# ER membrane protein complex subunit 1 (emc1) in Danio rerio

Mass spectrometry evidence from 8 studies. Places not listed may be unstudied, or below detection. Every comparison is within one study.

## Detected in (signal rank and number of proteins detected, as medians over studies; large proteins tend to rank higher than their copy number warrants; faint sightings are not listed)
- PAC2 cells; rank 920 of 6400 (1 study)
- larva; rank 1300 of 6000 (1 study)
- larval trunk; rank 1700 of 5700 (1 study)
- atrium; rank 1800 of 5300 (1 study)
- liver; rank 1900 of 5200 (1 study)
- embryo; rank 2100 of 5700 (2 studies, 1900 to 2300)
- ventricle; rank 2000 of 5000 (1 study)
- sperm; rank 2200 of 4700 (1 study)